# leg1a Protein leg1a in Danio rerio [A5PF61]

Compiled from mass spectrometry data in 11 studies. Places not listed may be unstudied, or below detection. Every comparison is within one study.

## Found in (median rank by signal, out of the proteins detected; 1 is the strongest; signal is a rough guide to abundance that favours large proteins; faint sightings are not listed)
heart atrium | rank 130 of 830 (1 study)
sperm | rank 480 of 4700 (1 study)
eye | rank 360 of 1700 (2 studies, 340 to 390)
heart | rank 340 of 1200 (1 study)
atrium | rank 850 of 5300 (1 study)
liver | rank 1300 of 5200 (1 study)
ventricle | rank 1400 of 5000 (1 study)
retina | rank 900 of 1300 (1 study)
larva | rank 2000 of 6000 (1 study)
larval trunk | rank 2700 of 5700 (1 study)
embryo | rank 4200 of 7700 (1 study)

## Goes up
whole eyes of adult zebrafish | bbs1 knockout vs wild type | 1.7× (n=4)

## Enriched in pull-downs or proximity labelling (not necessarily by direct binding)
BONCAT (DBCO-agarose click) pull-downs from whole zebrafish larvae | AHA-labeled (4 mM, 48 h) vs unlabeled control | 4.4× (n=3)